== ASA2 (Anthranilate synthase alpha subunit 2, chloroplastic) in Oryza sativa ==

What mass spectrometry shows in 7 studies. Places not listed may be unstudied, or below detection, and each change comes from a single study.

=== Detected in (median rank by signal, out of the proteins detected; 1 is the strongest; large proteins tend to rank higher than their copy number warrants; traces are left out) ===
leaf	no. 900 of 6200 (5 studies, 760 to 1700)
leaf (Oryza sativa with Magnaporthe oryzae)	no. 600 of 2300 (1 study)
seed	no. 1800 of 6000 (1 study)
seedling	no. 1800 of 4200 (1 study)
shoot (Oryza sativa with Rhizoctonia solani)	no. 1900 of 4300 (1 study)
shoot	no. 2100 of 4300 (1 study)

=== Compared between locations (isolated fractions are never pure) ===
seed vs leaf, in Oryza sativa: 1.7× lower (n=3)